BSL1, Serine/threonine-protein phosphatase BSL1 homolog in Oryza sativa

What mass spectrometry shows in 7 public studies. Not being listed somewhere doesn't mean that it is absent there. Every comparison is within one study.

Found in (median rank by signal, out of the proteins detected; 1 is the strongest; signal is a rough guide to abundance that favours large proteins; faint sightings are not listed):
leaf (Oryza sativa with Magnaporthe oryzae); #1000 of 2300 (1 study)
shoot; #1400 of 4300 (1 study)
shoot (Oryza sativa with Rhizoctonia solani); #1600 of 4300 (1 study)
leaf; #2200 of 6800 (6 studies, 290 to 7200)
seed; #2400 of 6000 (1 study)